## Proteasome subunit alpha type (LOC100191154), Zea mays [B4F7U0]

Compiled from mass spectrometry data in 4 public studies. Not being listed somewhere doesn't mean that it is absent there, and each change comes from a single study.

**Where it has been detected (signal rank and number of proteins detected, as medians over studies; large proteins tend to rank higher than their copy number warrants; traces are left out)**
  root (Zea mays with Herbaspirillum seropedicae)  #480 of 1000 (1 study)
  root  #720 of 2200 (3 studies, 330 to 2300)
  leaf  #930 of 1500 (1 study)